LOC101260248 FAS1 domain-containing protein in Solanum lycopersicum

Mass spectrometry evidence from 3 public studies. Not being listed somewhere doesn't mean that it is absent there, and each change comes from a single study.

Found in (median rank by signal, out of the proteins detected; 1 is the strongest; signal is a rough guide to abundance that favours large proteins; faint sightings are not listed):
- stamen — no. 580 of 2100 (1 study)

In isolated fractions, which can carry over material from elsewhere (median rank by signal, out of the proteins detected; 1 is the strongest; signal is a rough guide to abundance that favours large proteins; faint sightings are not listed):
- phloem exudate — no. 14 of 1900 (1 study)
- leaf, apoplast — no. 91 of 520 (1 study)